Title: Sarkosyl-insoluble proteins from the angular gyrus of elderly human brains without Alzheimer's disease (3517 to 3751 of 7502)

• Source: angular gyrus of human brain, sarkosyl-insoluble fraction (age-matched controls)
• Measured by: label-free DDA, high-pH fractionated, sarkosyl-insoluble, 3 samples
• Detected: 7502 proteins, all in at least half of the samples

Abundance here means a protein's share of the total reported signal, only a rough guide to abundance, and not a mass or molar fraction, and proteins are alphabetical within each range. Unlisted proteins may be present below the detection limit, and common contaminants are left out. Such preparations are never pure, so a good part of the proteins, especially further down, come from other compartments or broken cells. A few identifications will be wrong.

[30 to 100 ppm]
gene	accession	annotated_in
ACAP3	Q96P50	
ACVR1B	P36896	cell membrane
ADAM9	Q13443	cell membrane and secreted
AEBP1	Q8IUX7	secreted and cytoplasm
AGBL2	Q5U5Z8	cytoplasm and cytosol
ALG1	Q9BT22	endoplasmic reticulum
ANKRD11	Q6UB99	nucleus
ANXA3	P12429	
AP3S1	Q92572	Golgi and cytoplasmic vesicle membrane
AP5M1	Q9H0R1	cytoplasm and cytosol
APLP1	P51693	cell membrane and cytoplasm
ARHGEF6	Q15052	cell projection and lamellipodium
ARIH1	Q9Y4X5	cytoplasm and nucleus
ARMC6	Q6NXE6	
ARMCX1	Q9P291	mitochondrion
ARPIN	Q7Z6K5	cell projection and lamellipodium
ARRB1	P49407	cytoplasm and nucleus
ATE1	O95260	nucleus and cytoplasm
ATG13	O75143	cytoplasm and cytosol
ATG4B	Q9Y4P1	cytoplasm and cytosol
ATP8A2	Q9NTI2	membrane and Golgi
BBOX1	O75936	cytoplasm
BCAT1	P54687	cytoplasm
BMPR2	Q13873	cell membrane
CACNG2	Q9Y698	membrane and synapse
CAMTA1	Q9Y6Y1	nucleus and cytoplasm
CANT1	Q8WVQ1	endoplasmic reticulum and Golgi
CCDC47	Q96A33	endoplasmic reticulum and rough endoplasmic reticulum membrane
CDH13	P55290	cell membrane and cytoplasm
CELF3	Q5SZQ8	nucleus and cytoplasm
CELF5	Q8N6W0	nucleus and cytoplasm
CFAP99	D6REC4	cell projection and cilium
CHMP6	Q96FZ7	endomembrane system and endosome membrane
CLIP1	P30622	cytoplasm and cytoskeleton
CLK3	P49761	nucleus and cytoplasm
COPS3	Q9UNS2	cytoplasm and nucleus
COQ9	O75208	mitochondrion
CPM	P14384	cell membrane
CPNE2	Q96FN4	cytoplasm and nucleus
CPOX	P36551	mitochondrion
CPSF3	Q9UKF6	nucleus
CRELD1	Q96HD1	membrane
CTNNA1	P35221	cytoplasm and cytoskeleton
CTTNBP2	Q8WZ74	cytoplasm and cell cortex
CYB5R2	Q6BCY4	
DACT3	Q96B18	
DAG1	Q14118	secreted and extracellular space
DCAF11	Q8TEB1	
DEK	P35659	nucleus
DGKE	P52429	membrane and cytoplasm
DHTKD1	Q96HY7	mitochondrion
DIPK2A	Q8NDZ4	cytoplasmic vesicle and copi-coated vesicle
DNAJB2	P25686	cytoplasm and nucleus
DNAJC16	Q9Y2G8	endoplasmic reticulum
DTNB	O60941	cytoplasm and postsynaptic density
DYNC1I2	Q13409	cytoplasm and cytoskeleton
DYNC2H1	Q8NCM8	cytoplasm and cytoskeleton
DZIP1L	Q8IYY4	cytoplasm and cytoskeleton
EHD4	Q9H223	early endosome membrane and recycling endosome membrane
EIF4B	P23588	
ELP6	Q0PNE2	cytoplasm and nucleus
ERI3	O43414	
EWSR1	Q01844	nucleus and cytoplasm
F8A1	P23610	cytoplasm and nucleus
FAH	P16930	
FBLN2	P98095	secreted and extracellular space
FBLN5	Q9UBX5	secreted and extracellular space
FCSK	Q8N0W3	
FDPS	P14324	cytoplasm
FGFR3	P22607	cell membrane and cytoplasmic vesicle
FHL2	Q14192	cytoplasm and nucleus
FLCN	Q8NFG4	lysosome and cytoplasm
FMN2	Q9NZ56	cytoplasm and cytoskeleton
FMOD	Q06828	secreted and extracellular space
FNBP1	Q96RU3	cytoplasm and cytoskeleton
FRY	Q5TBA9	cytoplasm and cytoskeleton
GALNT9	Q9HCQ5	Golgi
GGA3	Q9NZ52	Golgi and endosome membrane
GLG1	Q92896	Golgi and cytoplasm
GLRX3	O76003	cytoplasm and cytosol
GNPAT	O15228	peroxisome
GPAA1	O43292	endoplasmic reticulum
GPRASP2	Q96D09	
GRK6	P43250	membrane
GSDME	O60443	cell membrane and cytoplasm
H1-10	Q92522	nucleus and chromosome
HEBP1	Q9NRV9	cytoplasm
HLCS	P50747	cytoplasm and mitochondrion
HSD17B11	Q8NBQ5	endoplasmic reticulum and lipid droplet
IGLL5	B9A064	secreted
IGSF1	Q8N6C5	membrane and secreted
INPP5A	Q14642	cell membrane and cell projection
INTS1	Q8N201	nucleus
ISCA2	Q86U28	mitochondrion
ITGA2B	P08514	membrane
JMJD6	Q6NYC1	nucleus and nucleoplasm
KANK1	Q14678	cytoplasm and cell cortex
KBTBD3	Q8NAB2	
KCNB1	Q14721	cell membrane and perikaryon
KLC1	Q07866	cell projection and growth cone
KRT18	P05783	nucleus and cytoplasm
LACTB2	Q53H82	mitochondrion
LHX1	P48742	nucleus
LMOD1	P29536	cytoplasm and myofibril
LRFN5	Q96NI6	membrane
LRRTM3	Q86VH5	cell membrane and postsynaptic cell membrane
LSM11	P83369	nucleus
LUM	P51884	secreted and extracellular space
LYRM4	Q9HD34	mitochondrion and nucleus
LYSMD1	Q96S90	
LZTS3	O60299	synapse and postsynaptic density
MAIP1	Q8WWC4	mitochondrion
MAN2B1	O00754	lysosome
MAN2B2	Q9Y2E5	secreted
MAP2K6	P52564	nucleus and cytoplasm
MAP3K12	Q12852	cytoplasm and cell membrane
MAPK11	Q15759	cytoplasm and nucleus
MAPKBP1	O60336	cytoplasm and nucleus
MBOAT7	Q96N66	endoplasmic reticulum
MECR	Q9BV79	mitochondrion and cytoplasm
MELTF	P08582	cell membrane
METTL26	Q96S19	
Mgu	P10746	cytoplasm and cytosol
MKS1	Q9NXB0	cytoplasm and cytoskeleton
MRPL13	Q9BYD1	mitochondrion
MRPL39	Q9NYK5	mitochondrion
MTSS2	Q765P7	cytoplasm and cell projection
NCALD	P61601	
NIBAN2	Q96TA1	cytoplasm and cytosol
NKIRAS2	Q9NYR9	cytoplasm
NME7	Q9Y5B8	cytoplasm and cytoskeleton
NMT1	P30419	cytoplasm and cytosol
NQO1	P15559	cytoplasm and cytosol
NRP1	O14786	secreted and mitochondrion
NSD3	Q9BZ95	nucleus and chromosome
NT5C1A	Q9BXI3	cytoplasm
NUBPL	Q8TB37	mitochondrion
NUP155	O75694	nucleus and nuclear pore complex
NXF1	Q9UBU9	nucleus and nucleoplasm
OSBP2	Q969R2	membrane and cytoplasmic vesicle
PAK6	Q9NQU5	cytoplasm and nucleus
PALD1	Q9ULE6	cytoplasm and cytosol
PAOX	Q6QHF9	peroxisome and cytoplasm
PCNX3	Q9H6A9	membrane
PCSK2	P16519	cytoplasmic vesicle and secretory vesicle
PFDN1	O60925	
PGM3	O95394	
PI4KB	Q9UBF8	endomembrane system and mitochondrion
PIK3CA	P42336	
PLEKHG1	Q9ULL1	
PLEKHH3	Q7Z736	
PPIP5K2	O43314	cytoplasm and cytosol
PPM1B	O75688	cytoplasm and cytosol
PPP1R3D	O95685	
PPP6C	O00743	mitochondrion and cytoplasm
PRPF40A	O75400	nucleus
PRX	Q9BXM0	cell membrane and nucleus
PRXL2B	Q8TBF2	cytoplasm and cytosol
PUS1	Q9Y606	mitochondrion and nucleus
PXK	Q7Z7A4	cytoplasm and cell membrane
QTRT1	Q9BXR0	cytoplasm and mitochondrion
RAB24	Q969Q5	cytoplasm and cytosol
RAB8B	Q92930	cell membrane and cytoplasmic vesicle
RABGEF1	Q9UJ41	cytoplasm and early endosome
RAD50	Q92878	nucleus and chromosome
RALBP1	Q15311	cell membrane and cytoplasm
RASA4B	C9J798	cytoplasm and cytosol
RBFOX2	O43251	nucleus and cytoplasm
RBM20	Q5T481	nucleus and cytoplasm
RBM39	Q14498	nucleus
RCAN2	Q14206	
RERE	Q9P2R6	nucleus
RGMA	Q96B86	cell membrane
RHBDL3	P58872	membrane
RIDA	P52758	cytoplasm and nucleus
RIT2	Q99578	nucleus and cell membrane
RNF40	O75150	nucleus
RNPEP	Q9H4A4	secreted
RPL39	P62891	cytoplasm
RPLP0	P05388	nucleus and cytoplasm
RPS17	P08708	cytoplasm and nucleus
SALL2	Q9Y467	nucleus
SCAMP5	Q8TAC9	cell membrane and Golgi
SCARA3	Q6AZY7	endoplasmic reticulum and Golgi
SCRG1	O75711	secreted
SEPHS2	Q99611	
SERPINB1	P30740	secreted and cytoplasm
SERPINE2	P07093	secreted and extracellular space
SHC2	P98077	
SIRT3	Q9NTG7	mitochondrion
SKIC8	Q9GZS3	nucleus and cytoplasm
SLC25A23	Q9BV35	mitochondrion
SLC30A1	Q9Y6M5	cell membrane and basolateral cell membrane
SLC39A10	Q9ULF5	cell membrane and apical cell membrane
SMAP1	Q8IYB5	cell membrane
SMC1A	Q14683	nucleus and chromosome
SMC2	O95347	nucleus and cytoplasm
SMG8	Q8ND04	
SNRPB	P14678	cytoplasm and cytosol
SNU13	P55769	nucleus and nucleolus
SORCS1	Q8WY21	membrane
SPR	P35270	cytoplasm
SPTLC1	O15269	endoplasmic reticulum
SQSTM1	Q13501	cytoplasmic vesicle and autophagosome
SRSF10	O75494	nucleus and cytoplasm
SS18	Q15532	nucleus
SST	P61278	secreted
STMN4	Q9H169	Golgi and cell projection
STT3A	P46977	endoplasmic reticulum
SYAP1	Q96A49	cytoplasm and perinuclear region
SYK	P43405	cell membrane and cytoplasm
TASOR	Q9UK61	nucleus and chromosome
TCP11L1	Q9NUJ3	
TGFB1I1	O43294	cell junction and focal adhesion
TIMM21	Q9BVV7	mitochondrion
TMEM65	Q6PI78	cell membrane and mitochondrion
TMPO	P42167	nucleus and cytoplasm
TPCN1	Q9ULQ1	lysosome and endosome membrane
TPPP3	Q9BW30	cytoplasm and cytoskeleton
TRPM3	Q9HCF6	cell membrane
TRUB1	Q8WWH5	nucleus and cytoplasm
TXNIP	Q9H3M7	cytoplasm and nucleus
UBLCP1	Q8WVY7	nucleus
UNG	P13051	mitochondrion and nucleus
UQCC1	Q9NVA1	mitochondrion and cytoplasmic vesicle
USE1	Q9NZ43	endoplasmic reticulum
USP15	Q9Y4E8	cytoplasm and nucleus
USP21	Q9UK80	cytoplasm and nucleus
USP34	Q70CQ2	
UVRAG	Q9P2Y5	late endosome and lysosome
VAC14	Q08AM6	endosome membrane and microsome membrane
VTI1B	Q9UEU0	early endosome membrane and late endosome membrane
WDR59	Q6PJI9	lysosome
XIAP	P98170	cytoplasm and nucleus
XKR6	Q5GH73	cell membrane